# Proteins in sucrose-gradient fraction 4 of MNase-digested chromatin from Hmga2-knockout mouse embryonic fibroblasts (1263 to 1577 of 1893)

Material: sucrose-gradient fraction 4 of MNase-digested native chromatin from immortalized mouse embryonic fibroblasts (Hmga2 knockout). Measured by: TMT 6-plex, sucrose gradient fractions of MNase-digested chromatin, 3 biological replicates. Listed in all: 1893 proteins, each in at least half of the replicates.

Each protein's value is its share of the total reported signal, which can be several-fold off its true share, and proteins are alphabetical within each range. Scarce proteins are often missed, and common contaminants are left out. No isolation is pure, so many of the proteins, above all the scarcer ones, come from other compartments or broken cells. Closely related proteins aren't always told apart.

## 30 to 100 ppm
Abcc1 (Multidrug resistance-associated protein 1) [O35379]: known location: cell membrane and basolateral cell membrane; Abi2 (Abl interactor 2) [P62484]: known location: cell projection and lamellipodium; Acaa1a/Acaa1b (3-ketoacyl-CoA thiolase A, peroxisomal) [Q921H8]: known location: peroxisome; Acadl (Long-chain specific acyl-CoA dehydrogenase, mitochondrial) [P51174]: known location: mitochondrion; Alkbh5 (RNA demethylase ALKBH5) [Q3TSG4]: known location: nucleus; Ap1g1 (AP-1 complex subunit gamma-1) [P22892]: known location: Golgi and cytoplasmic vesicle; Ap3b1 (AP-3 complex subunit beta-1) [Q9Z1T1]: known location: cytoplasmic vesicle and clathrin-coated vesicle membrane; Ap3m1 (AP-3 complex subunit mu-1) [Q9JKC8]: known location: Golgi and cytoplasmic vesicle membrane; Arb2a (Cotranscriptional regulator ARB2A) [Q3TNH5]: known location: nucleus and cytoplasm; Arhgef12 (Rho guanine nucleotide exchange factor 12) [Q8R4H2]: known location: cytoplasm and membrane; Arid5b (AT-rich interactive domain-containing protein 5B) [Q8BM75]: known location: nucleus; Arl6ip1 (ADP-ribosylation factor-like protein 6-interacting protein 1) [Q9JKW0]: known location: endomembrane system and endoplasmic reticulum; Armc10 (Armadillo repeat-containing protein 10) [Q9D0L7]: known location: endoplasmic reticulum and mitochondrion; Arpc1a (Actin-related protein 2/3 complex subunit 1A) [Q9R0Q6]: known location: cytoplasm and cytoskeleton; Asap1 (Arf-GAP with SH3 domain, ANK repeat and PH domain-containing protein 1) [Q9QWY8]: known location: cytoplasm and membrane.
Atp5f1d (ATP synthase F(1) complex subunit delta, mitochondrial) [Q9D3D9]: known location: mitochondrion; Atp5mf (ATP synthase F(0) complex subunit f, mitochondrial) [P56135]: known location: mitochondrion; Atp5mg (ATP synthase F(0) complex subunit g, mitochondrial) [Q9CPQ8]: known location: mitochondrion; Atp6v0c (V-type proton ATPase 16 kDa proteolipid subunit c) [P63082]: known location: cytoplasmic vesicle and clathrin-coated vesicle membrane; Atp6v1g1 (V-type proton ATPase subunit G 1) [Q9CR51]: known location: apical cell membrane; Bag2 (BAG family molecular chaperone regulator 2) [Q91YN9]; Bud13 (BUD13 homolog) [Q8R149]: known location: nucleus; Ccdc12 (Coiled-coil domain-containing protein 12) [Q8R344]; Ccne2 (G1/S-specific cyclin-E2) [Q9Z238]: known location: nucleus; Ccnk (Cyclin-K) [O88874]: known location: nucleus; Ccnl1 (Cyclin-L1) [Q52KE7]: known location: nucleus and nucleoplasm; Cd151 (Tetraspanin) [Q921J7]; Cd81 (CD81 antigen) [P35762]: known location: cell membrane and basolateral cell membrane; Cdk9 (Cyclin-dependent kinase 9) [Q99J95]: known location: nucleus and cytoplasm; Cdkn2aip (CDKN2A-interacting protein) [Q8BI72]: known location: nucleus and nucleoplasm.
Celf2 (CUGBP Elav-like family member 2) [Q9Z0H4]: known location: nucleus and cytoplasm; Cenpf (Centromere protein F) [E9Q3P4]; Cep55 (Centrosomal protein of 55 kDa) [Q8BT07]: known location: cytoplasm and cytoskeleton; Chd1l (Chromodomain-helicase-DNA-binding protein 1-like) [Q9CXF7]: known location: nucleus and chromosome; Chd2 (Chromodomain-helicase-DNA-binding protein 2) [E9PZM4]: known location: nucleus; Chlsn (Cholesin) [Q9CXL3]: known location: secreted; Chmp1a (Charged multivesicular body protein 1a) [Q921W0]: known location: cytoplasm and endosome membrane; Chtop (Chromatin target of PRMT1 protein) [Q9CY57]: known location: nucleus and nucleolus; Ciz1 (Cip1-interacting zinc-finger protein) [Q70KX6]; Cks1b (Cyclin-dependent kinases regulatory subunit 1) [P61025]; Clcn5 (H(+)/Cl(-) exchange transporter 5) [Q9WVD4]: known location: Golgi and endosome membrane; Clip2 (CAP-Gly domain-containing linker protein 2) [Q9Z0H8]: known location: cytoplasm and cytoskeleton; Cnot9 (CCR4-NOT transcription complex subunit 9) [Q9JKY0]: known location: nucleus and cytoplasm; Col6a1 (Collagen alpha-1(VI) chain) [Q04857]: known location: secreted and extracellular space; Col6a3 (Collagen alpha-3(VI) chain) [E9PWQ3].
Copg1 (Coatomer subunit gamma-1) [Q9QZE5]: known location: cytoplasm and cytosol; Cops8 (COP9 signalosome complex subunit 8) [Q8VBV7]: known location: cytoplasm and nucleus; Coro1b (Coronin-1B) [Q9WUM3]: known location: cytoplasm and cytoskeleton; Cox7a2 (Cytochrome c oxidase subunit 7A2, mitochondrial) [P48771]: known location: mitochondrion; Cpne3 (Copine-3) [Q8BT60]: known location: nucleus and cytoplasm; Cript (Cysteine-rich PDZ-binding protein) [O70333]: known location: cytoplasm and synapse; Cspg4 (Chondroitin sulfate proteoglycan 4) [Q8VHY0]: known location: cell membrane and apical cell membrane; Cstf2t (Cleavage stimulation factor subunit 2 tau variant) [Q8C7E9]: known location: nucleus; Ctbp1 (C-terminal-binding protein 1) [O88712]: known location: cytoplasm and nucleus; Cul2 (Cullin-2) [Q9D4H8]: known location: nucleus; Cwc15 (Spliceosome-associated protein CWC15 homolog) [Q9JHS9]: known location: nucleus; Cyb5b (Cytochrome b5 type B) [Q9CQX2]: known location: mitochondrion; Cyc1 (Cytochrome c1, heme protein, mitochondrial) [Q9D0M3]: known location: mitochondrion; Dcun1d1 (DCN1-like protein 1) [Q9QZ73]: known location: nucleus and cytoplasm; Ddah1 (N(G),N(G)-dimethylarginine dimethylaminohydrolase 1) [Q9CWS0].
Ddx10 (Probable ATP-dependent RNA helicase DDX10) [Q80Y44]: known location: cytoplasm and nucleus; Ddx19a (ATP-dependent RNA helicase DDX19A) [Q61655]: known location: cytoplasm and nucleus; Ddx3y (ATP-dependent RNA helicase DDX3Y) [Q62095]: known location: cytoplasm and nucleus; Decr1 (2,4-dienoyl-CoA reductase [(3E)-enoyl-CoA-producing], mitochondrial) [Q9CQ62]: known location: mitochondrion; Degs1 (Sphingolipid delta(4)-desaturase DES1) [O09005]: known location: mitochondrion and endoplasmic reticulum; Denr (Density-regulated protein) [Q9CQJ6]: known location: cytoplasm; Dld (Dihydrolipoyl dehydrogenase, mitochondrial) [O08749]: known location: mitochondrion and nucleus; Dnah3 (Dynein axonemal heavy chain 3) [Q8BW94]: known location: cytoplasm and cytoskeleton; Dnajb11 (DnaJ homolog subfamily B member 11) [Q99KV1]: known location: endoplasmic reticulum; Dnajc3 (DnaJ homolog subfamily C member 3) [Q91YW3]: known location: endoplasmic reticulum; Dnhd1 (Dynein heavy chain domain-containing protein 1) [D3Z2X2]: known location: cell projection and cilium; Dpy30 (Protein dpy-30 homolog) [Q99LT0]: known location: nucleus and Golgi; Dsn1 (Kinetochore-associated protein DSN1 homolog) [Q9CYC5]: known location: nucleus and chromosome; Ebna1bp2 (Probable rRNA-processing protein EBP2) [Q9D903]: known location: nucleus and nucleolus; Ece1 (Endothelin-converting enzyme 1) [Q4PZA2]: known location: cell membrane.
Ect2 (Protein ECT2) [Q07139]: known location: nucleus and cytoplasm; Eif1a/Eif1ax (Eukaryotic translation initiation factor 1A) [Q60872]: known location: cytoplasm; Eif3g (Eukaryotic translation initiation factor 3 subunit G) [Q9Z1D1]: known location: cytoplasm and nucleus; Eif3k (Eukaryotic translation initiation factor 3 subunit K) [Q9DBZ5]: known location: nucleus and cytoplasm; Eif4g2 (Eukaryotic translation initiation factor 4 gamma 2) [Q62448]; Eif6 (Eukaryotic translation initiation factor 6) [O55135]: known location: cytoplasm and nucleus; Eipr1 (EARP and GARP complex-interacting protein 1) [Q8K0G5]: known location: Golgi; Elf2 (ETS-related transcription factor Elf-2) [Q9JHC9]: known location: nucleus; Ep300 (Histone acetyltransferase p300) [B2RWS6]: known location: cytoplasm and nucleus; Epha2 (Ephrin type-A receptor 2) [Q03145]: known location: cell membrane and cell projection; Erlin2 (Erlin-2) [Q8BFZ9]: known location: endoplasmic reticulum; Etfa (Electron transfer flavoprotein subunit alpha, mitochondrial) [Q99LC5]: known location: mitochondrion; Exosc1 (Exosome complex component CSL4) [Q9DAA6]: known location: nucleus and nucleolus; Exosc4 (Exosome complex component RRP41) [Q921I9]: known location: cytoplasm and nucleus; Fermt2 (Fermitin family homolog 2) [Q8CIB5]: known location: cytoplasm and cell cortex.
Fhl2 (Four and a half LIM domains protein 2) [O70433]: known location: cytoplasm and nucleus; Filip1l (Filamin A-interacting protein 1-like) [Q6P6L0]: known location: cytoplasm and membrane; Flot1 (Flotillin-1) [O08917]: known location: cell membrane and endosome; Ftsj3 (pre-rRNA 2'-O-ribose RNA methyltransferase FTSJ3) [Q9DBE9]: known location: nucleus and nucleolus; Fundc2 (FUN14 domain-containing protein 2) [Q9D6K8]: known location: mitochondrion and nucleus; Gabarap/Gabarapl1 (Gamma-aminobutyric acid receptor-associated protein) [Q9DCD6]: known location: cytoplasmic vesicle and autophagosome membrane; Gabpa (GA-binding protein alpha chain) [Q00422]: known location: nucleus; Gemin5 (Gem-associated protein 5) [Q8BX17]: known location: nucleus and nucleoplasm; Gnai3 (Guanine nucleotide-binding protein G(i) subunit alpha-3) [Q9DC51]: known location: cytoplasm and cell membrane; Golga2 (Golgin subfamily A member 2) [Q921M4]: known location: Golgi and endoplasmic reticulum; Golga3 (Golgin subfamily A member 3) [P55937]: known location: cytoplasm and Golgi; Golgb1 (Golgin B1) [E9QAH1]; Gpd2 (Glycerol-3-phosphate dehydrogenase, mitochondrial) [Q64521]: known location: mitochondrion; Gsk3b (Glycogen synthase kinase-3 beta) [Q9WV60]: known location: cytoplasm and nucleus; Gspt1/Gspt2 (Eukaryotic peptide chain release factor GTP-binding subunit ERF3A) [Q8R050].
Gtf2f1 (General transcription factor IIF subunit 1) [Q3THK3]: known location: nucleus; Gtpbp1 (GTP-binding protein 1) [O08582]: known location: cytoplasm; Gulp1 (PTB domain-containing engulfment adapter protein 1) [Q8K2A1]: known location: cytoplasm; H1f10 (H1 histone family, member X) [Q80ZM5]; Haus6 (HAUS augmin-like complex, subunit 6) [Q6NV99]; Heatr5a (HEAT repeat-containing protein 5A) [Q5PRF0]; Hmmr (Hyaluronan mediated motility receptor) [Q00547]: known location: cell surface and cytoplasm; Hmox1 (Heme oxygenase 1) [P14901]: known location: endoplasmic reticulum; Hpf1 (Histone PARylation factor 1) [Q8CFE2]: known location: chromosome and nucleus; Hspa1a/Hspa1b (Heat shock 70 kDa protein 1A) [Q61696]: known location: cytoplasm and nucleus; Hspa4 (Heat shock 70 kDa protein 4) [Q61316]: known location: cytoplasm; Hypk (Huntingtin-interacting protein K) [Q9CR41]: known location: nucleus and cytoplasm; Idh3g (Isocitrate dehydrogenase [NAD] subunit gamma 1, mitochondrial) [P70404]: known location: mitochondrion; Impdh2/Impdh1 (Inosine-5'-monophosphate dehydrogenase 2) [P24547]: known location: cytoplasm and nucleus; Ints10 (Integrator complex subunit 10) [Q8K2A7]: known location: nucleus.
Ints14 (Integrator complex subunit 14) [Q8R3P6]: known location: nucleus; Ints3 (Integrator complex subunit 3) [Q7TPD0]: known location: nucleus and cytoplasm; Ints8 (Integrator complex subunit 8) [Q80V86]: known location: nucleus and chromosome; Iws1 (Protein IWS1 homolog) [Q8C1D8]: known location: nucleus; Jund (Transcription factor JunD) [P15066]: known location: nucleus; Kif2a (Kinesin-like protein KIF2A) [P28740]: known location: cytoplasm and cytoskeleton; Kif2c (Kinesin-like protein KIF2C) [Q922S8]: known location: cytoplasm and cytoskeleton; Kpna6 (Importin subunit alpha-7) [O35345]: known location: cytoplasm; Lamtor1 (Ragulator complex protein LAMTOR1) [Q9CQ22]: known location: lysosome and late endosome membrane; Lamtor2 (Ragulator complex protein LAMTOR2) [Q9JHS3]: known location: late endosome membrane and lysosome; Las1l (Ribosomal biogenesis protein LAS1L) [A2BE28]: known location: nucleus and nucleolus; Lias (Lipoyl synthase, mitochondrial) [Q99M04]: known location: mitochondrion; Lima1 (LIM domain and actin-binding protein 1) [Q9ERG0]: known location: cytoplasm and cell junction; Lin7c (Protein lin-7 homolog C) [O88952]: known location: cell membrane and basolateral cell membrane; Llph (Protein LLP homolog) [Q9D945]: known location: nucleus and nucleolus.
Lrpap1 (Alpha-2-macroglobulin receptor-associated protein) [P55302]: known location: rough endoplasmic reticulum lumen and endoplasmic reticulum; Lrrc40 (Leucine-rich repeat-containing protein 40) [Q9CRC8]; Lsm3 (U6 snRNA-associated Sm-like protein LSm3) [P62311]: known location: nucleus; Lsm4 (U6 snRNA-associated Sm-like protein LSm4) [Q9QXA5]: known location: nucleus; Ltn1 (E3 ubiquitin-protein ligase listerin) [Q6A009]: known location: cytoplasm and cytosol; M6pr (Cation-dependent mannose-6-phosphate receptor) [P24668]: known location: lysosome; Map7d1 (MAP7 domain-containing protein 1) [A2AJI0]: known location: cytoplasm and cytoskeleton; Men1 (Menin) [O88559]: known location: nucleus; Mettl13 (eEF1A lysine and N-terminal methyltransferase) [Q91YR5]: known location: cytoplasm and nucleus; Mideas (Mitotic deacetylase associated SANT domain protein) [E9Q2I4]; Mis12 (Protein MIS12 homolog) [Q9CY25]: known location: chromosome and centromere; Mphosph10 (U3 small nucleolar ribonucleoprotein protein MPP10) [Q810V0]: known location: nucleus and nucleolus; Mpp7 (MAGUK p55 subfamily member 7) [Q8BVD5]: known location: membrane and lateral cell membrane; Mrgbp (MRG/MORF4L-binding protein) [Q9DAT2]: known location: nucleus; Naa16 (N-alpha-acetyltransferase 16, NatA auxiliary subunit) [Q9DBB4].
Naa35 (N-alpha-acetyltransferase 35, NatC auxiliary subunit) [Q6PHQ8]: known location: cytoplasm; Nab2 (NGFI-A-binding protein 2) [Q61127]: known location: nucleus; Ncstn (Nicastrin) [P57716]: known location: membrane and cytoplasmic vesicle membrane; Nedd1 (Protein NEDD1) [P33215]: known location: cytoplasm and cytoskeleton; Nelfcd (Negative elongation factor D) [Q922L6]: known location: nucleus; Nfyc (Nuclear transcription factor Y subunit gamma) [P70353]: known location: nucleus; Ngdn (Neuroguidin) [Q9DB96]: known location: nucleus and nucleolus; Nherf2 (Na(+)/H(+) exchange regulatory cofactor NHE-RF2) [Q9JHL1]: known location: endomembrane system and nucleus; Nip7 (60S ribosome subunit biogenesis protein NIP7 homolog) [Q9CXK8]: known location: nucleus and nucleolus; Nkap (NF-kappa-B-activating protein) [Q9D0F4]: known location: nucleus; Nkrf (NF-kappa-B-repressing factor) [Q8BY02]: known location: nucleus and nucleolus; Nme2/Nme1 (Nucleoside diphosphate kinase B) [Q01768]: known location: cytoplasm and cell projection; Noc3l (Nucleolar complex protein 3 homolog) [Q8VI84]: known location: nucleus and nucleolus; Noc4l (Nucleolar complex protein 4 homolog) [Q8BHY2]: known location: nucleus and nucleolus; Nol10 (Nucleolar protein 10) [Q5RJG1]: known location: nucleus and nucleolus.
Nop10 (H/ACA ribonucleoprotein complex subunit 3) [Q9CQS2]: known location: nucleus and nucleolus; Nop14 (Nucleolar protein 14) [Q8R3N1]: known location: nucleus and nucleolus; Nop16 (Nucleolar protein 16) [Q9CPT5]: known location: nucleus and nucleolus; Npm3 (Nucleoplasmin-3) [Q9CPP0]: known location: nucleus and nucleolus; Nradd (Death domain-containing membrane protein NRADD) [Q8CJ26]: known location: cell membrane and nucleus; Nuf2 (Kinetochore protein Nuf2) [Q99P69]: known location: nucleus and chromosome; Nup43 (Nucleoporin Nup43) [P59235]: known location: chromosome and centromere; Nusap1 (Nucleolar and spindle-associated protein 1) [Q9ERH4]: known location: cytoplasm and nucleus; Otud4 (OTU domain-containing protein 4) [B2RRE7]: known location: cytoplasm and nucleus; Pakap (PALM2-AKAP2 fusion protein) [O54931]: known location: apical cell membrane; Pcid2 (PCI domain-containing protein 2) [Q8BFV2]: known location: cytoplasm and nucleus; Pdgfrb (Platelet-derived growth factor receptor beta) [P05622]: known location: cell membrane and cytoplasmic vesicle; Phf6 (PHD finger protein 6) [Q9D4J7]: known location: nucleus and nucleolus; Plk1 (Serine/threonine-protein kinase PLK1) [Q07832]: known location: nucleus and chromosome; Plxnb2 (Plexin-B2) [B2RXS4]: known location: cell membrane.
Ppfibp1 (Liprin-beta-1) [Q8C8U0]: known location: cytoplasm and cell cortex; Ppif (Peptidyl-prolyl cis-trans isomerase F, mitochondrial) [Q99KR7]: known location: mitochondrion; Ppih (Peptidyl-prolyl cis-trans isomerase H) [Q9D868]: known location: nucleus and cytoplasm; Ppp1r18 (Phostensin) [Q8BQ30]: known location: cytoplasm and cytoskeleton; Prkaca/Prkacb (cAMP-dependent protein kinase catalytic subunit alpha) [P05132]: known location: cytoplasm and cell membrane; Prmt3 (Protein arginine N-methyltransferase 3) [Q922H1]: known location: cytoplasm and cytosol; Prrx2 (Paired mesoderm homeobox protein 2) [Q06348]: known location: nucleus; Psmd12 (26S proteasome non-ATPase regulatory subunit 12) [Q9D8W5]; Psmd4 (26S proteasome non-ATPase regulatory subunit 4) [O35226]; Psmd7 (26S proteasome non-ATPase regulatory subunit 7) [P26516]; Ptrh2 (Peptidyl-tRNA hydrolase 2, mitochondrial) [Q8R2Y8]: known location: mitochondrion; Purb (Transcriptional regulator protein Pur-beta) [O35295]: known location: nucleus; Pwp2 (Periodic tryptophan protein 2 homolog) [Q8BU03]: known location: nucleus and nucleolus; Pwwp3a (PWWP domain-containing DNA repair factor 3A) [Q6DID5]: known location: nucleus; Pxk (PX domain-containing protein kinase-like protein) [Q8BX57]: known location: cytoplasm and cell membrane.
Rab21 (Ras-related protein Rab-21) [P35282]: known location: endoplasmic reticulum and Golgi; Rab35 (Ras-related protein Rab-35) [Q6PHN9]: known location: cell membrane and membrane; Rae1 (mRNA export factor) [Q8C570]: known location: cytoplasm and nucleus; Ranbp1 (Ran-specific GTPase-activating protein) [P34022]; Rap1a (Ras-related protein Rap-1A) [P62835]: known location: cell membrane and cell junction; Rap2c/Rap2a/Rap2b (Ras-related protein Rap-2c) [Q8BU31]: known location: cytoplasm and recycling endosome membrane; Rbbp6 (E3 ubiquitin-protein ligase RBBP6) [P97868]: known location: nucleus and nucleolus; Rbm15 (RNA-binding protein 15) [Q0VBL3]: known location: nucleus and nucleoplasm; Rbm34 (RNA-binding protein 34) [Q8C5L7]: known location: nucleus and nucleolus; Rhog (Rho-related GTP-binding protein RhoG) [P84096]: known location: cell membrane; Rnmt (mRNA cap guanine-N(7) methyltransferase) [Q9D0L8]: known location: nucleus; Rpa2 (Replication protein A 32 kDa subunit) [Q62193]: known location: nucleus and pml body; Rpl29 (Large ribosomal subunit protein eL29) [P47915]: known location: cytoplasm; Rpl37 (Large ribosomal subunit protein eL37) [Q9D823]: known location: cytoplasm; Rps29 (Small ribosomal subunit protein uS14) [P62274]: known location: cytoplasm and cytosol.
Rrp12 (RRP12-like protein) [Q6P5B0]: known location: nucleus and nucleolus; Rrp36 (rRNA biogenesis protein RRP36) [A0A0R4J045]; Runx2 (Runt-related transcription factor 2) [Q08775]: known location: nucleus and cytoplasm; S100a13 (Protein S100-A13) [P97352]: known location: cytoplasm and secreted; S100a4 (Protein S100-A4) [P07091]: known location: secreted and nucleus; Sacm1l (Phosphatidylinositol-3-phosphatase SAC1) [Q9EP69]: known location: endoplasmic reticulum and Golgi; Sap30bp (SAP30-binding protein) [Q02614]: known location: nucleus; Scaf4/Scaf8 (SR-related and CTD-associated factor 4) [Q7TSH6]: known location: nucleus; Scamp1 (Secretory carrier-associated membrane protein 1) [Q8K021]: known location: Golgi and recycling endosome membrane; Scarb2 (Lysosome membrane protein 2) [O35114]: known location: lysosome; Scd3/Scd1/Scd2/… (Acyl-CoA desaturase 3) [Q99PL7]: known location: endoplasmic reticulum and microsome membrane; Scp2 (Sterol carrier protein 2) [P32020]: known location: cytoplasm and peroxisome; Sdhb (Succinate dehydrogenase [ubiquinone] iron-sulfur subunit, mitochondrial) [Q9CQA3]: known location: mitochondrion; Sec24b (SEC24 homolog B, COPII coat complex component) [Q80ZX0]; Sec24c (SEC24 homolog C, COPII coat complex component) [A0A286YDI8].
Sec63 (Translocation protein SEC63 homolog) [Q8VHE0]: known location: endoplasmic reticulum; Slc12a4 (Solute carrier family 12 member 6) [Q3TJM8]; Slfn9 (Schlafen family member 9) [B1ARD6]: known location: cytoplasm; Slirp (SRA stem-loop-interacting RNA-binding protein, mitochondrial) [Q9D8T7]: known location: mitochondrion and nucleus; Snap23 (Synaptosomal-associated protein 23) [O09044]: known location: cell membrane and synapse; Sntb2 (Beta-2-syntrophin) [Q61235]: known location: membrane and cytoplasmic vesicle; Snx18 (Sorting nexin-18) [Q91ZR2]: known location: endomembrane system and endosome membrane; Snx8 (Sorting nexin-8) [Q8CFD4]: known location: early endosome membrane; Sorbs3 (Vinexin) [Q9R1Z8]: known location: cell junction and focal adhesion; Sp3 (Transcription factor Sp3) [O70494]: known location: nucleus and pml body; Srp54 (Signal recognition particle subunit SRP54) [P14576]: known location: nucleus and cytoplasm; Srp68 (Signal recognition particle subunit SRP68) [Q8BMA6]: known location: cytoplasm and nucleus; Ssbp1 (Single-stranded DNA-binding protein, mitochondrial) [Q9CYR0]: known location: mitochondrion; Ssr4 (Translocon-associated protein subunit delta) [Q62186]: known location: endoplasmic reticulum; Strn3 (Striatin-3) [Q9ERG2]: known location: cytoplasm and membrane.
Stx7 (Syntaxin-7) [O70439]: known location: early endosome membrane; Stxbp3 (Syntaxin-binding protein 3) [Q60770]: known location: cytoplasm and cytosol; Surf6 (Surfeit locus protein 6) [P70279]: known location: nucleus and nucleoplasm; Tanc1 (Protein TANC1) [Q0VGY8]: known location: postsynaptic density; Tasor2 (Protein TASOR 2) [Q5DTT3]; Tbc1d31 (TBC1 domain family member 31) [Q6NXY1]: known location: cytoplasm and cytoskeleton; Tfam (Transcription factor A, mitochondrial) [P40630]: known location: mitochondrion and nucleus; Tfcp2 (Alpha-globin transcription factor CP2) [Q9ERA0]: known location: nucleus; Tfip11 (Tuftelin-interacting protein 11) [Q9ERA6]: known location: cytoplasm and nucleus; Tmed5 (Transmembrane emp24 domain-containing protein 5) [Q9CXE7]: known location: endoplasmic reticulum and Golgi; Top3b (DNA topoisomerase 3-beta-1) [Q9Z321]; Tsfm (Elongation factor Ts, mitochondrial) [Q9CZR8]: known location: mitochondrion; Tsn (Translin) [Q62348]: known location: cytoplasm and nucleus; Tubb6 (Tubulin beta-6 chain) [Q922F4]: known location: cytoplasm and cytoskeleton; Ube2d2/Ube2d3/Ube2d2b (Ubiquitin-conjugating enzyme E2 D2) [P62838].
Ube2s (Ubiquitin-conjugating enzyme E2 S) [Q921J4]; Ubl5 (Ubiquitin-like protein 5) [Q9EPV8]: known location: cytoplasm and nucleus; Ubxn4 (UBX domain-containing protein 4) [Q8VCH8]: known location: endoplasmic reticulum and nucleus; Uqcrc2 (Cytochrome b-c1 complex subunit 2, mitochondrial) [Q9DB77]: known location: mitochondrion; Utp18 (U3 small nucleolar RNA-associated protein 18 homolog) [Q5SSI6]: known location: nucleus and nucleolus; Utp23 (rRNA-processing protein UTP23 homolog) [Q9CX11]: known location: nucleus and nucleolus; Vac14 (Protein VAC14 homolog) [Q80WQ2]: known location: endosome membrane and microsome membrane; Vat1 (Synaptic vesicle membrane protein VAT-1 homolog) [Q62465]: known location: cytoplasm and mitochondrion; Vps28 (Vacuolar protein sorting-associated protein 28 homolog) [Q9D1C8]: known location: cell membrane and late endosome membrane; Vps29 (Vacuolar protein sorting-associated protein 29) [Q9QZ88]: known location: cytoplasm and membrane; Vps35 (Vacuolar protein sorting-associated protein 35) [Q9EQH3]: known location: cytoplasm and membrane; Vps37b (Vacuolar protein sorting-associated protein 37B) [Q8R0J7]: known location: late endosome membrane; Vps51 (Vacuolar protein sorting-associated protein 51 homolog) [Q3UVL4]: known location: Golgi and recycling endosome; Vps52 (Vacuolar protein sorting-associated protein 52 homolog) [Q8C754]: known location: Golgi and endosome membrane; Vps72 (Vacuolar protein sorting-associated protein 72 homolog) [Q62481]: known location: nucleus.
Wars1 (Tryptophan--tRNA ligase, cytoplasmic) [P32921]: known location: cytoplasm; Washc5 (WASH complex subunit 5) [Q8C2E7]: known location: cytoplasm and cytosol; Wdr6 (tRNA (34-2'-O)-methyltransferase regulator WDR6) [Q99ME2]: known location: cytoplasm; Xrn1 (5'-3' exoribonuclease 1) [P97789]: known location: cytoplasm; Yap1 (Transcriptional coactivator YAP1) [P46938]: known location: cytoplasm and nucleus; Yipf4 (Protein YIPF4) [Q8C407]: known location: Golgi; Ywhah (14-3-3 protein eta) [P68510]: known location: cytoplasm; Ywhaq (14-3-3 protein theta) [P68254]: known location: cytoplasm; Zc3h14 (Zinc finger CCCH domain-containing protein 14) [Q8BJ05]: known location: nucleus; Zc3h18 (Zinc finger CCCH domain-containing protein 18) [Q0P678]: known location: nucleus; Zc3h4 (Zinc finger CCCH domain-containing protein 4) [Q6ZPZ3]: known location: chromosome; Zeb1 (Zinc finger E-box-binding homeobox 1) [Q64318]: known location: nucleus; Zfp871 (Uncharacterized protein) [Q8BIC1]; Znf219 (Zinc finger protein 219) [Q6IQX8]: known location: nucleus; Znf706 (Zinc finger protein 706) [Q9D115]: known location: cytoplasm and nucleus.
Znf771 (Zinc finger protein 771) [Q8BJ90]: known location: nucleus; Zzef1 (Zinc finger ZZ-type and EF-hand domain-containing protein 1) [Q5SSH7].

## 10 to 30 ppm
Bms1 (BMS1 homolog, ribosome assembly protein (Yeast)) [Q6PGF5]; Brcc3 (Lys-63-specific deubiquitinase BRCC36) [P46737]: known location: nucleus and cytoplasm; Capn2 (Calpain-2 catalytic subunit) [O08529]: known location: cytoplasm and cell membrane; Cgas (Cyclic GMP-AMP synthase) [Q8C6L5]: known location: nucleus and chromosome; Creb1 (Cyclic AMP-responsive element-binding protein 1) [Q01147]: known location: nucleus; Cyb5a (Cytochrome b5) [P56395]: known location: endoplasmic reticulum and microsome membrane; Dip2b (Disco-interacting protein 2 homolog B) [Q3UH60]: known location: cell projection and dendrite; Gls (Glutaminase kidney isoform, mitochondrial) [D3Z7P3]: known location: mitochondrion and cytoplasm; Gtf2e2 (General transcription factor IIE subunit 2) [Q9D902]: known location: nucleus.
Hectd4 (HECT domain E3 ubiquitin protein ligase 4) [E9Q2E4]; Klf16 (Krueppel-like factor 16) [P58334]: known location: nucleus; Lmbrd2 (G-protein coupled receptor-associated protein LMBRD2) [Q8C561]: known location: cell membrane; Med27 (Mediator of RNA polymerase II transcription subunit 27) [Q9DB40]: known location: nucleus; Mtch2 (Mitochondrial carrier homolog 2) [Q791V5]: known location: mitochondrion; Nedd4 (E3 ubiquitin-protein ligase NEDD4) [P46935]: known location: cytoplasm and nucleus; Nr2f2/Nr2f1 (COUP transcription factor 2) [P43135]: known location: nucleus; Nrf1 (Nuclear respiratory factor 1) [Q9WU00]: known location: nucleus; Nsdhl (Sterol-4-alpha-carboxylate 3-dehydrogenase, decarboxylating) [Q9R1J0]: known location: endoplasmic reticulum and lipid droplet.
Pias4 (E3 SUMO-protein ligase PIAS4) [Q9JM05]: known location: nucleus and pml body; Prdx3 (Thioredoxin-dependent peroxide reductase, mitochondrial) [P20108]: known location: mitochondrion and cytoplasm; Rnaseh2c (Ribonuclease H2 subunit C) [Q9CQ18]: known location: nucleus; Rpl7l1 (Large ribosomal subunit protein uL30-like 1) [Q9D8M4]; Rsbn1 (Lysine-specific demethylase 9) [Q80T69]: known location: nucleus; Shoc2 (Leucine-rich repeat protein SHOC-2) [O88520]: known location: cytoplasm and nucleus; Shprh (E3 ubiquitin-protein ligase SHPRH) [Q7TPQ3]; Slc4a7 (Sodium bicarbonate cotransporter 3) [Q8BTY2]: known location: basolateral cell membrane and apical cell membrane; Tia1 (Cytotoxic granule associated RNA binding protein TIA1) [P52912]: known location: nucleus and cytoplasm.
Tuba1b/Tuba4a (Tubulin alpha-1B chain) [P05213]: known location: cytoplasm and cytoskeleton.